Title: DCN, Decorin, Felis catus

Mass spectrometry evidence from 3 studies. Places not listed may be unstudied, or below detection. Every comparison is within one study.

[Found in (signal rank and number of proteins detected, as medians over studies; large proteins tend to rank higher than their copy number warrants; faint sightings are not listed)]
• connective tissue  rank 14 of 1800 (1 study)
• adipose tissue  rank 140 of 350 (1 study)
• heart  rank 200 of 530 (1 study)
• renal medulla  rank 720 of 2400 (1 study)
• skeletal muscle  rank 880 of 2100 (1 study)
• renal cortex  rank 1300 of 2600 (1 study)